Title: Thyroglobulin (TG) in Homo sapiens

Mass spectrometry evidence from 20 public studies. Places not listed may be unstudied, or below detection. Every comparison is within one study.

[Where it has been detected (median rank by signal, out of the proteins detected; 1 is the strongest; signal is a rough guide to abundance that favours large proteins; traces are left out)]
thyroid gland: #1 of 4000 (3 studies, 1 to 2)
thyroid: #1 of 1900 (3 studies)
lymph node: #3 of 2000 (1 study)
epithelial cells: #190 of 2900 (1 study)
intestine: #500 of 2600 (1 study)
iPSC-derived neural stem cells (Homo sapiens with Dengue virus): #580 of 1500 (1 study)
iPSC-derived neural stem cells (Homo sapiens with Zika virus): #600 of 1500 (1 study)
iPSC-derived neural stem cells: #770 of 1500 (1 study)
thrombus: #1000 of 2300 (1 study)
Burkitt lymphoma tumor: #1700 of 4900 (1 study)
skeletal muscle: #2100 of 5100 (1 study)
myocardium: #2600 of 6000 (1 study)
hCMEC/D3 cells: #2200 of 3200 (1 study)
adrenal gland: #3600 of 6300 (1 study)
T-REx-293 cells: #5200 of 8900 (1 study)

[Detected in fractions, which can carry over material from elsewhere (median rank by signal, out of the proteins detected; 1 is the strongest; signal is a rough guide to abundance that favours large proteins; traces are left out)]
T47D cells, mitochondria: #190 of 2100 (1 study)
MCF-12F cells, mitochondria: #240 of 2100 (1 study)
MDA-MB-231 cells, mitochondria: #240 of 2100 (1 study)
blood plasma, depleted of abundant proteins: #490 of 2200 (2 studies, 350 to 620)

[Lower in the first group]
palbociclib (7 days) vs DMSO [serum-free culture medium of human MDA-MB-231 breast cancer cells]: 1.9x (n=3)